Glycine max C6SWD5 (Glutaredoxin domain-containing protein)

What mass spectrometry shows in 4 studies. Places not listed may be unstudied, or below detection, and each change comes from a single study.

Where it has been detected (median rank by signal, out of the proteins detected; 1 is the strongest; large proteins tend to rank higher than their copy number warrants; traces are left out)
- leaf | rank 1600 of 4500 (2 studies, 1000 to 2200)
- alternative protein food | rank 1700 of 4300 (1 study)
- seed | rank 1900 of 3500 (1 study)

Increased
- first trifoliate leaves of soybean (Williams 82) seedlings grown hydroponically; low phosphate vs high phosphate: 1.6× (n=3)